## Mycolicibacterium smegmatis RecBCD enzyme subunit RecD (recD)

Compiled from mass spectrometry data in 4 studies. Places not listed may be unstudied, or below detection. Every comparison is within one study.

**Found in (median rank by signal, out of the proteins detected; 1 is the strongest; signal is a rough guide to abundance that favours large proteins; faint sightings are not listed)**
cultured cells: #1500 of 3600 (4 studies, 480 to 2300)

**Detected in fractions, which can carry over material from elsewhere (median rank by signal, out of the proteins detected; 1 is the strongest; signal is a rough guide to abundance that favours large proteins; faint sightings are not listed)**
cultured cells, ribosomes: #580 of 3100 (1 study)

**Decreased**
cell lysates of Mycolicibacterium smegmatis mc2155 cultured in Sauton's medium without zinc supplementation; ΔaltRP deletion vs ΔaltRP complemented with the altRP operon, zinc-limited: 2.6x (n=5)